**Elongation factor 2 (Eef2), Mus musculus [P58252] (entries 1 to 231 of 694)**

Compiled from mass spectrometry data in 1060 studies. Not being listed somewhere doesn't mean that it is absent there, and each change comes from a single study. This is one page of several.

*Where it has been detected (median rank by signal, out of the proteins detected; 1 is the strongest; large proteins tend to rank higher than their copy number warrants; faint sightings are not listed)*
• MPC3 cells  #2 of 2500 (1 study)
• lymph node T cells  #4 of 7000 (1 study)
• somites  #5 of 7500 (1 study)
• anterior presomitic mesoderm  #6 of 7500 (1 study)
• spermatogonia  #6 of 5900 (2 studies, 3 to 8)
• N9 microglia  #6 of 6300 (1 study)
• NSC-34 cells  #6 of 6300 (1 study)
• blood progenitor cells  #7 of 8300 (1 study)
• ML-1 cells  #7 of 7000 (1 study)
• activated B cells  #8 of 7800 (2 studies, 4 to 12)
• embryo head  #8 of 7400 (1 study)
• CLU177 cells  #6 of 4100 (1 study)
• spinal cord neural stem cells  #7 of 5400 (1 study)
• B16 cells  #8 of 5600 (1 study)
• Th2 cells  #10 of 7200 (2 studies, 5 to 14)
• posterior presomitic mesoderm  #10 of 7400 (1 study)
• MutuDC cells  #10 of 6400 (1 study)
• head  #10 of 5800 (1 study)
• reticulocytes  #6 of 2000 (1 study)
• Hoxb8-FL cells  #7 of 2600 (1 study)
• neocortex  #10 of 5100 (1 study)
• LM3 cells  #11 of 5800 (1 study)
• submandibular gland  #10 of 3900 (1 study)
• LLC cells  #12 of 5500 (1 study)
• preCFU-E bone marrow progenitors  #11 of 4400 (1 study)
• retinal progenitor cells  #12 of 4700 (1 study)
• B16-F10 cells  #15 of 7400 (1 study)
• Ba/F3 cells  #13 of 4900 (3 studies, 6 to 17)
• bEnd.3 cells  #14 of 5300 (2 studies, 9 to 19)
• spinal cord stem cell cultures  #14 of 4900 (1 study)
• muscle satellite cells  #11 of 2700 (1 study)
• KPK cells  #13 of 3700 (1 study)
• cortical neurons (Mus musculus with West Nile virus)  #15 of 4800 (1 study)
• T-cell blasts  #14 of 4100 (1 study)
• Th17 cells  #15 of 4600 (2 studies)
• C2C12 cells  #16 of 4900 (3 studies, 15 to 30)
• granulosa cells  #13 of 3200 (1 study)
• fibroblasts  #18 of 6400 (2 studies, 12 to 25)
• spermatocytes  #20 of 7000 (1 study)
• gastruloids  #17 of 5000 (1 study)
• proximal colon  #19 of 5900 (1 study)
• colon (Mus musculus with Citrobacter rodentium)  #17 of 4700 (1 study)
• cytotoxic T cells  #21 of 6600 (5 studies, 16 to 21)
• iKras PDAC cells  #19 of 5100 (1 study)
• activated splenocytes  #19 of 5000 (1 study)
• preosteoclasts  #20 of 5600 (1 study)
• CD8+ T cells  #22 of 6500 (15 studies, middle half 17 to 51)
• AML cells  #21 of 5600 (1 study)
• CT26 cells  #13 of 2100 (1 study)
• mIMCD-3 cells  #20 of 5100 (2 studies, 12 to 29)
• neural progenitor cells  #14 of 2400 (3 studies, 11 to 23)
• Y1 cells  #17 of 3400 (1 study)
• bone marrow pro/pre-B cells  #19 of 4200 (1 study)
• distal colon  #24 of 6000 (1 study)
• pancreatic epithelial cells  #23 of 5400 (1 study)
• NCU10K cells  #19 of 3600 (1 study)
• neuroblastoma tumor  #29 of 8200 (2 studies, 24 to 34)
• embryonic stem cells  #22 of 4900 (26 studies, middle half 12 to 47)
• activated CD4+ T cells  #22 of 4600 (2 studies, 15 to 29)
• NIH-3T3 cells  #21 of 4100 (10 studies, middle half 9 to 34)
• Pfa1 cells  #21 of 4100 (1 study)
• IMG microglial cells  #29 of 7700 (2 studies, 21 to 37)
• lung fibroblasts  #28 of 7100 (1 study)
• primary neurons  #24 of 5000 (2 studies, 3 to 45)
• forepaw  #20 of 3500 (1 study)
• blastocyst  #22 of 4200 (5 studies, 19 to 31)
• immortalized macrophages  #20 of 3400 (2 studies, 12 to 28)
• tenocytes  #27 of 6200 (1 study)
• spleen T cells  #20 of 3300 (1 study)
• spleen  #27 of 6100 (13 studies, middle half 23 to 67)
• MEF cells  #25 of 5100 (1 study)
• tail tendon  #17 of 2300 (1 study)
• LSK hematopoietic stem and progenitor cells  #14 of 1500 (1 study)
• embryonic fibroblasts  #25 of 4800 (26 studies, middle half 12 to 40)
• AML12 cells  #23 of 4100 (3 studies, 20 to 29)
• cortical astrocytes  #22 of 3900 (2 studies, 21 to 24)
• lineage-negative bone marrow cells  #23 of 4000 (1 study)
• Paneth cells  #25 of 4600 (1 study)
• CD4+ T cells  #29 of 6100 (9 studies, middle half 22 to 31)
• MH22a cells  #30 of 6300 (1 study)
• primary myoblasts  #27 of 5000 (2 studies, 8 to 46)
• Paneth cells (Mus musculus with Salmonella enterica)  #26 of 4600 (1 study)
• preMegE bone marrow progenitors  #25 of 4200 (1 study)
• lacrimal gland  #15 of 1500 (1 study)
• cortical projection neurons  #15 of 1400 (1 study)
• cortical cultures (Mus musculus with Human alphaherpesvirus 1)  #26 of 4100 (1 study)
• pancreas  #18 of 1800 (6 studies, 5 to 93)
• lung tumor  #29 of 5000 (2 studies, 26 to 32)
• glomeruli  #41 of 9700 (1 study)
• skin fibroblasts  #31 of 5400 (1 study)
• lung tumor-derived cells  #18 of 1800 (1 study)
• pulmonary artery smooth muscle cells  #20 of 2200 (1 study)
• embryonic cerebral cortex  #34 of 6200 (2 studies, 27 to 40)
• osteoclasts  #25 of 3400 (1 study)
• spleen B cells  #33 of 5900 (2 studies, 26 to 40)
• lens  #24 of 3100 (2 studies, 20 to 28)
• neural stem cells  #26 of 3600 (4 studies, 21 to 36)
• pericytes  #32 of 5000 (1 study)
• bone marrow monocytes  #29 of 4100 (1 study)
• lymph node fibroblastic reticular cells  #24 of 2800 (1 study)
• spinal cord macrophages  #42 of 8400 (1 study)
• T cells  #33 of 5100 (4 studies, 14 to 61)
• back skin  #28 of 3600 (1 study)
• lung adenocarcinoma cells  #36 of 5500 (1 study)
• cancer-associated fibroblasts  #36 of 5500 (1 study)
• B cells  #38 of 6000 (3 studies, 7 to 54)
• kidney medullary cells  #32 of 4200 (1 study)
• thymus  #44 of 7800 (3 studies, 10 to 61)
• naive CD8+ T cells  #35 of 4700 (2 studies, 33 to 37)
• cardiac outflow tract  #41 of 6200 (1 study)
• leukemia stem cells  #40 of 6100 (2 studies, 36 to 45)
• fetal liver HSPCs  #32 of 3800 (1 study)
• alveolar type 2 cells  #32 of 3700 (1 study)
• cortical neurons  #37 of 4900 (9 studies, middle half 22 to 90)
• induced regulatory T cells  #33 of 3800 (1 study)
• jejunum  #36 of 4500 (4 studies, 25 to 64)
• hepatocellular carcinoma tumor  #18 of 1100 (1 study)
• embryo  #40 of 5400 (2 studies, 8 to 72)
• RAW264.7 cells  #34 of 3800 (6 studies, 15 to 160)
• naive CD4+ T cells  #33 of 3500 (4 studies, 11 to 38)
• intestinal organoids  #38 of 4600 (3 studies, 32 to 42)
• sublingual gland  #35 of 3900 (1 study)
• reprogrammed hepatocytes  #35 of 3800 (1 study)
• cortico-hippocampal neurons  #35 of 3800 (1 study)
• bone marrow inflammatory monocytes  #47 of 6700 (1 study)
• liver sinusoidal endothelial cells  #47 of 6500 (1 study)
• RAW264.7 cells (Mus musculus with Streptococcus suis)  #31 of 2800 (1 study)
• alveolar macrophages  #37 of 4000 (1 study)
• dendritic cells  #14 of 560 (1 study)
• liver endothelial cells  #38 of 4100 (1 study)
• BMA3.1A7 cells  #45 of 5500 (1 study)
• podocytes  #46 of 5500 (2 studies, 33 to 60)
• Neuro-2a cells  #46 of 5200 (4 studies, 20 to 100)
• cortical thymic epithelial cells  #35 of 2900 (1 study)
• TtT/GF cells  #29 of 2000 (1 study)
• Pfa1 embryonic fibroblasts  #29 of 1900 (1 study)
• lens fiber cells  #33 of 2300 (1 study)
• ovary  #58 of 6900 (2 studies, 33 to 82)
• peritoneal exudate cells  #49 of 4700 (1 study)
• natural killer cells  #48 of 4600 (2 studies, 28 to 68)
• monocytic MDSCs  #31 of 1900 (1 study)
• GT1-7 cells  #44 of 3700 (1 study)
• C2C12 myoblasts  #30 of 1700 (1 study)
• glomerular endothelial cells  #47 of 4000 (1 study)
• bone marrow  #39 of 2600 (5 studies, 31 to 81)
• J774A.1 cells  #43 of 3200 (2 studies, 32 to 54)
• BV-2 cells  #60 of 6000 (5 studies, 17 to 110)
• pancreatic islets  #58 of 5500 (7 studies, 14 to 190)
• splenic CD4+ T cells  #33 of 1700 (1 study)
• colon  #46 of 3300 (12 studies, middle half 32 to 60)
• morula  #40 of 2400 (4 studies, 34 to 260)
• E0771 cells  #63 of 6000 (1 study)
• mast cells  #67 of 6600 (1 study)
• intestine  #65 of 6000 (4 studies, 34 to 280)
• pre-B cells  #46 of 3000 (2 studies, 13 to 79)
• gastric epithelial cells  #56 of 4400 (1 study)
• bone marrow stromal cells  #24 of 800 (1 study)
• pancreatic cancer organoids  #61 of 5100 (1 study)
• pancreatic cancer cells  #72 of 7100 (1 study)
• diaphragm  #67 of 6100 (1 study)
• testis  #63 of 5200 (9 studies, middle half 43 to 64)
• dorsal root ganglion macrophages  #38 of 1900 (1 study)
• bone marrow-derived dendritic cells (Mus musculus with Murine coronavirus)  #46 of 2600 (1 study)
• MC3T3 cells  #20 of 480 (1 study)
• stomach  #80 of 7700 (3 studies, 69 to 87)
• EpH4 cells  #39 of 1800 (1 study)
• muscle stem cells  #71 of 5900 (2 studies, 47 to 95)
• immortalized bone marrow-derived macrophages  #62 of 4400 (5 studies, 17 to 100)
• bone marrow-derived macrophages  #56 of 3600 (13 studies, middle half 26 to 67)
• cecum  #61 of 4200 (1 study)
• CGR8 cells  #73 of 6000 (1 study)
• bone marrow neutrophils  #58 of 3700 (4 studies, 20 to 120)
• small cell lung cancer cells  #72 of 5700 (1 study)
• kidney glomerulus  #89 of 8800 (1 study)
• activated T cells  #47 of 2300 (1 study)
• macrophages  #74 of 5500 (2 studies, 35 to 110)
• ileum  #40 of 1600 (3 studies, 18 to 57)
• splenic marginal zone B cells  #72 of 4900 (1 study)
• embryonic heart ventricle  #23 of 500 (1 study)
• marginal zone B cells  #73 of 4900 (1 study)
• pluripotent stem cells  #88 of 7000 (1 study)
• cardiac endothelial cells  #49 of 2100 (1 study)
• blood basophils  #65 of 3700 (1 study)
• skin  #55 of 2600 (4 studies, 43 to 77)
• PMJ2-R cells  #21 of 370 (1 study)
• forearm bone  #88 of 6400 (1 study)
• muscle  #65 of 3500 (3 studies, 42 to 71)
• Hoxb8 progenitor cells  #77 of 4800 (1 study)
• hippocampal slice culture  #47 of 1800 (1 study)
• MIN6 cells  #84 of 5600 (2 studies, 45 to 120)
• hematopoietic stem cells  #46 of 1500 (3 studies, 26 to 58)
• microglia  #88 of 5600 (10 studies, middle half 71 to 320)
• cultured hippocampal neurons  #79 of 4400 (1 study)
• colon crypt stem cells  #48 of 1600 (1 study)
• bone marrow-derived dendritic cells  #64 of 2900 (2 studies, 63 to 66)
• 8-cell embryo  #52 of 1900 (4 studies, 49 to 64)
• intestinal crypts  #74 of 3800 (2 studies, 15 to 130)
• large intestine  #100 of 7300 (1 study)
• lung neutrophils  #78 of 4000 (2 studies, 75 to 82)
• calvarial osteoblasts  #87 of 4800 (1 study)
• colon epithelium (Mus musculus with Citrobacter rodentium)  #100 of 6300 (1 study)
• colon epithelial cells  #88 of 4700 (5 studies, 9 to 110)
• mesangial cells  #77 of 3500 (1 study)
• γδT17 cells  #100 of 6100 (1 study)
• MII oocytes  #81 of 3800 (4 studies, 65 to 140)
• hepatoma cells  #120 of 8600 (1 study)
• colon secretory progenitor cells  #45 of 1100 (1 study)
• late 2-cell embryo  #97 of 5200 (2 studies, 64 to 130)
• cultured microglia  #110 of 7000 (1 study)
• mammary tumor cells  #71 of 2800 (2 studies, 10 to 130)
• pelvis  #110 of 6100 (1 study)
• synovial fluid  #60 of 2000 (1 study)
• calvaria  #92 of 4600 (1 study)
• germinal vesicle oocytes  #84 of 3800 (2 studies, 71 to 98)
• late 1-cell embryo  #100 of 5200 (2 studies, 66 to 140)
• J774A.1 cells (Mus musculus with Mycobacterium smegmatis)  #29 of 430 (1 study)
• kidney (Mus musculus with Mouse kidney parvovirus)  #65 of 2100 (1 study)
• colon absorptive progenitor cells  #58 of 1600 (1 study)
• cortical cultures  #74 of 2700 (2 studies, 37 to 110)
• ileum (Mus musculus with Schistosoma mansoni)  #47 of 1100 (1 study)
• dorsal root ganglion  #130 of 7900 (3 studies, 82 to 190)
• Hoxb8-derived macrophages  #100 of 5100 (2 studies)
• 4-cell embryo  #62 of 1700 (4 studies, 58 to 74)
• C2C12 myotubes  #90 of 3700 (4 studies, 38 to 170)
• epididymal white adipose tissue  #100 of 4800 (5 studies, 42 to 440)
• lung  #110 of 5000 (22 studies, middle half 56 to 160)
• olfactory bulb  #93 of 3600 (3 studies, 77 to 210)
• 3T3-L1 adipocytes  #84 of 3000 (1 study)
• peritoneal mast cells  #110 of 4700 (1 study)
• brain endothelial cells  #86 of 3100 (7 studies, 37 to 250)
• flexor digitorum brevis muscle  #64 of 1700 (1 study)